**Fibronectin type III domain-containing protein 1 (FNDC1), Homo sapiens**

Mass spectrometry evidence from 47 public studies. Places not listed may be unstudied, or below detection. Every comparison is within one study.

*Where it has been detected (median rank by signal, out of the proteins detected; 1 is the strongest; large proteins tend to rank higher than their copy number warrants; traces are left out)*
* inner annulus fibrosus — rank 47 of 970 (1 study)
* NP/inner annulus fibrosus — rank 55 of 990 (1 study)
* outer annulus fibrosus — rank 73 of 1500 (1 study)
* nucleus pulposus — rank 58 of 830 (1 study)
* left ventricle myocardium — rank 560 of 2700 (1 study)
* mitral valve — rank 580 of 1900 (2 studies, 340 to 830)
* synovial membrane — rank 1400 of 7000 (1 study)
* thyroid — rank 860 of 1900 (1 study)
* pancreatic tumor — rank 1800 of 8200 (2 studies, 1400 to 2100)
* pancreatic stroma — rank 1000 of 2000 (1 study)
* articular cartilage — rank 1400 of 3800 (2 studies, 280 to 2600)
* carotid atherosclerotic plaque — rank 1700 of 4400 (1 study)
* pancreatic tumor stroma — rank 1100 of 1900 (1 study)
* lymph node perfusate — rank 1000 of 1500 (1 study)
* stem cell-derived cardiomyocyte aggregates — rank 1700 of 4000 (1 study)
* aortic valve — rank 1800 of 3800 (1 study)
* midbrain organoids — rank 2800 of 6300 (1 study)
* sonicate fluid — rank 1900 of 2700 (1 study)
* 3D bone model — rank 2100 of 3300 (1 study)
* thoracic aorta — rank 3100 of 6800 (1 study)
* LGG275 astrocytoma cells — rank 3300 of 5300 (1 study)
* liver metastasis — rank 4100 of 7000 (1 study)
* breast tumor — rank 4300 of 6700 (1 study)
* metastatic pancreatic ductal adenocarcinoma tumor — rank 4400 of 7000 (1 study)
* exocrine pancreas parenchyma — rank 4100 of 5900 (1 study)
* CD34+ hematopoietic stem/progenitor cells — rank 4500 of 7000 (1 study)
* Merkel cell carcinoma xenograft tumor (Homo sapiens with Mus musculus) — rank 6100 of 11000 (1 study)
* head and neck squamous cell carcinoma tumor — rank 6300 of 9200 (1 study)
* colorectal tumor — rank 6600 of 10000 (1 study)

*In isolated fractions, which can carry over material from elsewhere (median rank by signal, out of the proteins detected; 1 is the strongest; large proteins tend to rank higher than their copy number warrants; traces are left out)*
* iPSC-derived astrocytes, culture medium — rank 150 of 3100 (1 study)
* aorta, anion exchange late peak — rank 120 of 1200 (1 study)
* 3D bone model, culture medium — rank 200 of 2300 (1 study)
* osteochondral explant culture medium, culture medium — rank 92 of 450 (1 study)
* bone marrow mesenchymal stem cells, culture medium — rank 180 of 760 (2 studies, 170 to 200)
* bone marrow mesenchymal stromal cells, culture medium — rank 440 of 1900 (1 study)
* mesenchymal stromal cells, extracellular vesicles — rank 500 of 2200 (1 study)
* adipose-derived mesenchymal stromal cells, culture medium — rank 750 of 3700 (2 studies, 130 to 1400)
* stem cells from human exfoliated deciduous teeth, culture medium — rank 590 of 2100 (1 study)
* ASC52telo cells, extracellular vesicles — rank 920 of 3700 (1 study)

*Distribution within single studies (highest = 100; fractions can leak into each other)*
* NOMO-1 cells 100
* fractions of aorta: anion exchange late peak 100, anion exchange early peak 9, whole extract 5
* fractions of aorta: anion exchange late peak 100, heparin cation exchange peak 6, whole extract 2

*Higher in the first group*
* triple-negative breast tumor vs matched adjacent non-tumor tissue [surgically resected breast tissue from patients with triple-negative breast cancer]: 1.7× (n=9)
* day 11 of differentiation vs day 0 iPSCs [human Ff-I01 iPSCs differentiated into hepatocyte-like cells in 2D culture]: 2× (n=3)
* day 13 of differentiation vs day 0 iPSCs [human Ff-I01 iPSCs differentiated into hepatocyte-like cells in 2D culture]: 2.3× (n=3)
* 12 h after enzymatic dissociation vs undissociated monolayer [human induced pluripotent stem cell-derived retinal pigment epithelium monolayers]: 1.8× (n=3)
* 48 h after enzymatic dissociation vs undissociated monolayer [human induced pluripotent stem cell-derived retinal pigment epithelium monolayers]: 2.2× (n=3)
* fibroid vs myometrium [uterine fibroid tissue from women undergoing surgery vs uterine myometrium tissue from women undergoing surgery for uterine fibroids]: 1.8× (n=39)

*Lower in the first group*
* penta ER-phagy receptor knockout vs wild type [human H9 embryonic stem cell-derived induced neurons at day 20 of differentiation]: 1.4× (n=4)
* reconditioning with whole blood vs decellularized [tissue-engineered human veins]: 1.4× (n=15)

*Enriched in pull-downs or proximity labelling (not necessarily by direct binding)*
* nanoparticle set A enrichment vs no nanoparticles [human cerebrospinal fluid peptides in the flow-through of mixed-mode anion exchange glycopeptide enrichment]: quantified only in Nanoparticle A (n=2)
* nanoparticle set B enrichment vs no nanoparticles [human cerebrospinal fluid peptides in the flow-through of mixed-mode anion exchange glycopeptide enrichment]: quantified only in Nanoparticle B (n=2)

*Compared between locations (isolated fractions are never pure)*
* anion exchange late peak vs protein extract [guanidine-HCl extracts of thoracic aortic aneurysm tissue from patients]: 17× higher (n=3)
* anion exchange late peak vs early peak [guanidine-HCl extracts of thoracic aortic aneurysm tissue from patients]: 11× higher (n=3)
* dermal stromal cell secretome vs adipose stromal cell secretome [Homo sapiens culture medium]: 15× lower (n=3)
* subacromial bursa vs supraspinatus tendon [Homo sapiens]: 1.6× lower (n=7)